# ZRSR2 U2 small nuclear ribonucleoprotein auxiliary factor 35 kDa subunit-related protein 2, Homo sapiens

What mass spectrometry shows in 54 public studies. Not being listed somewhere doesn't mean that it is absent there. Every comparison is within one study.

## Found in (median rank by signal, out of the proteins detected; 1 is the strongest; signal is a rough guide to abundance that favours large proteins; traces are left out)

  cancer cell lines | #2200 of 6600 (1 study)
  SK-MEL-2 cells | #2600 of 8000 (1 study)
  SK-MEL-147 cells | #2700 of 8000 (1 study)
  OV231 cells | #2500 of 7200 (1 study)
  OCI-Ly1 cells | #3300 of 7900 (1 study)
  cancer-associated fibroblasts | #2900 of 6400 (1 study)
  OVCAR-3 cells | #3300 of 7300 (1 study)
  K562 cells | #3400 of 7500 (3 studies, 1800 to 5600)
  colon cancer cells | #3100 of 6100 (1 study)
  glioma stem cells | #3400 of 7000 (1 study)
  JJN-3 cells | #3700 of 8400 (1 study)
  NCI-H2030 cells | #3600 of 7900 (1 study)
  MCF7 cells | #3800 of 8300 (2 studies, 3600 to 4100)
  neurons | #3200 of 5800 (1 study)
  PEO1 cells | #3500 of 6300 (1 study)
  double-positive cells | #3400 of 5800 (1 study)
  NCI-H929 cells | #4100 of 8500 (1 study)
  iPSC-derived retinal pigment epithelium | #3900 of 7600 (1 study)
  OV81.2 cells | #3900 of 7200 (1 study)
  Jurkat cells | #4300 of 7700 (3 studies, 3400 to 5400)
  CD4+ T cells | #4400 of 7700 (1 study)
  embryonic stem cells | #4900 of 9300 (2 studies, 4800 to 5000)
  neural progenitor cells | #4000 of 5700 (1 study)
  fibroblasts (Homo sapiens with Human betaherpesvirus 5) | #4400 of 6900 (1 study)
  SH-SY5Y cells | #4600 of 7500 (3 studies, 4200 to 5700)
  A549 cells (Homo sapiens with Influenza A virus) | #5000 of 8600 (1 study)
  RC-K8 cells | #4800 of 7800 (1 study)
  Huh7 cells | #4700 of 7400 (1 study)
  LPS141 cells | #5100 of 8200 (1 study)
  T-ALL cells | #4900 of 7500 (1 study)
  embryoid bodies | #5500 of 9000 (1 study)
  glioblastoma cells | #4900 of 7200 (1 study)
  KBM-7 cells | #5100 of 7500 (1 study)
  BT-20 cells | #5300 of 8100 (1 study)
  Merkel cell carcinoma xenograft tumor (Homo sapiens with Mus musculus) | #6200 of 11000 (1 study)
  HEK293 cells | #5900 of 9000 (2 studies, 5700 to 6100)
  iPSC-derived neural cells | #5700 of 8300 (1 study)
  IMR-90 cells | #5800 of 8500 (1 study)
  foreskin fibroblasts | #6000 of 9000 (1 study)
  kidney tubular epithelial cells | #6300 of 9200 (1 study)

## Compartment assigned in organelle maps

  nucleus | NCI-H1975 cells, NCI-H2009 cells, NCI-H727 cells, Flp-In 293 cells

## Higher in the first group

  auxin-induced UPF1 depletion (24 h) vs DMSO [human HCT116 cells with auxin-inducible degron-tagged UPF1]: 2× (n=4)
  hypoxia (1% O2, 1 week) vs normoxia (21% O2) [human HEK293 wild-type cells]: 2.1× (n=3)
  narciclasine (24 h) vs DMSO [human HMC3 microglial cells]: 1.8× (n=3)
  day 4 vs day 0 of neuronal differentiation [H9 human embryonic stem cells differentiating into induced neurons by NGN2 induction]: 1.4× (n=2)
  day 6 vs day 0 of neuronal differentiation [H9 human embryonic stem cells differentiating into induced neurons by NGN2 induction]: 1.8× (n=2)
  day 12 vs day 0 of neuronal differentiation [H9 human embryonic stem cells differentiating into induced neurons by NGN2 induction]: 1.4× (n=2)
  day 7 of differentiation vs day 0 iPSCs [human Ff-I01 iPSCs differentiated into hepatocyte-like cells in 2D culture]: 1.7× (n=3)
  day 9 of differentiation vs day 0 iPSCs [human Ff-I01 iPSCs differentiated into hepatocyte-like cells in 2D culture]: 1.5× (n=3)
  JPH203 vs untreated [human MIA PaCa-2 pancreatic cancer cells]: 1.3× (n=3)
  IFN-γ (48 h) vs no IFN-γ, both with negative control siRNA [human NCI-H1944 lung adenocarcinoma cells]: 1.5× (n=3)
  temozolomide for 3 days vs untreated [human U251 glioblastoma cells under continuous temozolomide treatment]: 1.5× (n=5)

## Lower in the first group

  cortical organoids (IDMA medium) vs undifferentiated iPSCs [10-week cortical organoids differentiated from human induced pluripotent stem cells vs human induced pluripotent stem cells (UCLiOO017-A-1 line)]: quantified only in iPSC (n=3)
  embryoid body differentiation vs undifferentiated stem cells [embryoid bodies differentiated from human HS980 embryonic stem cells vs human HS980 embryonic stem cells]: 1.3× (n=3)
  serum starvation (0.01% FBS, 1 day) vs complete medium [proliferative early-passage human IMR90 lung fibroblasts]: 2.7× (n=3)
  hydrogen peroxide (2 h, lysed 24 h later) vs untreated [proliferative early-passage human IMR90 lung fibroblasts]: 2.3× (n=3)
  wheldone (1 µM, 24 h) vs DMSO [human OV231 ovarian cancer cells]: 1.6× (n=3)

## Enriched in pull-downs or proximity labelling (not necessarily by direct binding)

  guanidine-extracted ECM-enriched fraction vs tissue lysis buffer soluble fraction [engineered vascular tissues (fibrin-based 3D hydrogels) from primary human aortic smooth muscle cells, deglycosylated]: 9.6× (n=7)

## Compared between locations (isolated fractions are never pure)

  nucleus vs cytosol, resting cells [Homo sapiens CD4+ T cells]: 3.7× higher (n=3)
  immortalized HCMEC/D3 cells vs primary HBMVEC [Homo sapiens]: 4.2× higher (n=3)

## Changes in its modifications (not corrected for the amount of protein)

  K177 acetylation (Q15696): HDAC3 knockout with catalytically inactive HDAC3 vs wild type [human HAP1 cells]: 1.6× higher (n=3)
  S349 phosphorylation (Q15696): 10% serum (10 min) vs untreated [human cardiac myocytes (HCM) in culture]: 2.1× lower (n=4)
  S349 phosphorylation (Q15696): activation for 6 h vs unstimulated [human Jurkat T cells]: 1.6× lower (n=3)
  S349 phosphorylation (Q15696): USP7 inhibitor (4 h) vs untreated [human retinal pigment epithelial cells]: 1.3× lower (n=2)
  S349 phosphorylation (Q15696): okadaic acid vs untreated [human retinal pigment epithelial cells]: 1.3× lower (n=3)
  S349 phosphorylation (Q15696): DYRK1B-SFB overexpression (doxycycline, 36 h) vs DYRK1B control line [human RPE1 epithelial cells]: 1.3× lower (n=2)
  S349 phosphorylation (Q15696): 2 µM rosiglitazone vs solvent control [differentiated human SGBS adipocytes at day 12]: 1.7× higher (n=4)
  S349 phosphorylation (Q15696): differentiated adipocytes (solvent) vs preadipocytes [differentiated human SGBS adipocytes at day 12 vs human SGBS preadipocytes]: 2.1× lower (n=4)
  S349 phosphorylation (Q15696): LB-100 (4 µM, 12 h) vs untreated [human SW-480 colorectal adenocarcinoma cells]: 1.6× lower (n=4)
  S384 phosphorylation (Q15696): erdafitinib-resistant vs parental [human JMSU1 bladder cancer cells]: 8.4× lower (n=3)
  S384 phosphorylation (Q15696): okadaic acid vs untreated [human retinal pigment epithelial cells]: 1.4× lower (n=3)